# Pseudomonas aeruginosa PA14_10730 AMP nucleosidase

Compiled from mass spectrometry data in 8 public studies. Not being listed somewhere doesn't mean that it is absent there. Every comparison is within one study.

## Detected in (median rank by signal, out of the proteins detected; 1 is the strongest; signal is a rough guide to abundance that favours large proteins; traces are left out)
- cultured cells | rank 940 of 2600 (7 studies, 660 to 2200)

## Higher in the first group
- Pseudomonas aeruginosa UCBPP-PA14 cells in MOPS minimal medium | nutrient-replete growth vs 48 h nitrogen starvation | 1.8-fold (n=4)
- Pseudomonas aeruginosa PA14 liquid cultures | 3 h vs 1 h of growth | 1.6-fold (n=4)
- Pseudomonas aeruginosa PA14 liquid cultures | 6 h vs 1 h of growth | 1.6-fold (n=4)